## EMIHUDRAFT_424835 (Lon protease homolog), Emiliania huxleyi

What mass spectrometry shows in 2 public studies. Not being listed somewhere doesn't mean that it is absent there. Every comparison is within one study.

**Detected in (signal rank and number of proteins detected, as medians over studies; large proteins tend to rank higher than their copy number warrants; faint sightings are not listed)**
- cultured cells: rank 1800 of 2900 (2 studies, 930 to 2600)

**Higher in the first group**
- 100 nM HHQ vs DMSO control — Emiliania huxleyi cultures — 4.4-fold (n=4)
- 100 ng/ml HHQ vs DMSO vehicle control — axenic Emiliania huxleyi CCMP2090 cultures — 2.6-fold (n=4)